== Cricetulus griseus Prefoldin subunit 5 (Pfdn5) [G3HV50] ==

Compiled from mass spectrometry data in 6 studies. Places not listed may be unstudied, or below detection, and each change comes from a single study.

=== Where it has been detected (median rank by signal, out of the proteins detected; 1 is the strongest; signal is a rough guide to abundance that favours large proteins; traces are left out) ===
  CHO cells	rank 390 of 1100 (1 study)
  CHO-K1 cells	rank 820 of 3000 (5 studies, 330 to 2300)
  CHO-K1GS cells	rank 1800 of 4700 (1 study)